# Mus musculus SLAM family member 8 (Slamf8)

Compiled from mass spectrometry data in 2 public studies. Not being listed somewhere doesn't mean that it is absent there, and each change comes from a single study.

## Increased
membrane fraction of bone marrow cells from INR leukemic mice cultured ex vivo; methyl beta-cyclodextrin (6 h) vs vehicle: 2× (n=3)
membrane fraction of bone marrow cells from INR leukemic mice cultured ex vivo; methyl beta-cyclodextrin (24 h) vs vehicle: 2.5× (n=3)
MutuDC dendritic cell line from mouse; CpG vs mock: quantified only in CpG (n=3)
MutuDC dendritic cell line from mouse; bafilomycin A1 vs mock: quantified only in BafA1 (n=3)